Title: LOC_Os12g10730, glutathione transferase, Oryza sativa [Q945X3]

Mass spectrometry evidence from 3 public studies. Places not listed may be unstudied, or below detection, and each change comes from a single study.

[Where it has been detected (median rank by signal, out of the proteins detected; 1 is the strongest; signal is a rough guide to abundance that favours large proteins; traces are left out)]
- leaf — no. 1600 of 4500 (2 studies, 700 to 2500)
- shoot — no. 2600 of 4300 (1 study)
- shoot (Oryza sativa with Rhizoctonia solani) — no. 2700 of 4300 (1 study)